== Liver metabolites in male C57BL/6N mice on a 60% fat diet versus low-fat chow ==

Male C57BL/6N mice aged 6–7 weeks were fed for 150 days either a very high-fat diet (60% of calories from fat), a standard diet-induced obesity model, or a low-fat control chow (10% of calories from fat). Livers were flash frozen, and derivatized extracts were profiled by gas chromatography time-of-flight mass spectrometry.

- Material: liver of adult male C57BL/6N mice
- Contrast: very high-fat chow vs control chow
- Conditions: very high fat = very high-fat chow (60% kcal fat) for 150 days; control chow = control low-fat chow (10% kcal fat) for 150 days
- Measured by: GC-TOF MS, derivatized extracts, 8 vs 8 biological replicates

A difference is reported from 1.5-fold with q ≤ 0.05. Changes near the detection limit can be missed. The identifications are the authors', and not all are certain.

Of 204 compounds tested, 1 was higher and 5 lower in “very high fat” than in “control chow”.

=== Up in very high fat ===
metabolite,fold,consistent_replicates
Linoleic acid,1.9-fold,8/8

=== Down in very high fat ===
metabolite,fold,consistent_replicates
Palmitoleic acid,3.2-fold,8/8
Phosphoenolpyruvic acid,2.5-fold,8/8
4-Hydroxybutyric acid,2.3-fold,8/8
"1,5-Anhydroglucitol",2.2-fold,8/8
Succinic semialdehyde,2-fold,8/8

Linoleic acid is an essential fatty acid that must come from the diet, so its increase likely reflects the fat source. Lower palmitoleic acid is consistent with suppression of stearoyl-CoA desaturase by a high-fat diet. Lower phosphoenolpyruvate points to changes in glycolysis or gluconeogenesis.